Vitis vinifera VIT_10s0116g01210 Aspartic proteinase A1

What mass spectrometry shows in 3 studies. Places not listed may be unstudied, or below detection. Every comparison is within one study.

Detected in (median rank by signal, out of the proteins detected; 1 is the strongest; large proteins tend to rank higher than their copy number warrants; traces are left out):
leaf petiole — #27 of 3900 (1 study)
leaf petiole (Vitis vinifera with Grapevine red blotch virus) — #49 of 4000 (1 study)
berry skin (Vitis vinifera with Vitis labrusca) — #110 of 820 (1 study)
leaf (Vitis vinifera with Grapevine red blotch virus) — #210 of 3000 (1 study)
leaf — #230 of 2900 (1 study)
berry skin — #140 of 1000 (1 study)
young leaf — #270 of 2400 (1 study)
young leaf (Vitis vinifera with Grapevine red blotch virus) — #270 of 2400 (1 study)
berry skin (Vitis vinifera with Vitis berlandieri with Vitis riparia) — #220 of 1000 (1 study)
berry mesocarp — #300 of 1400 (1 study)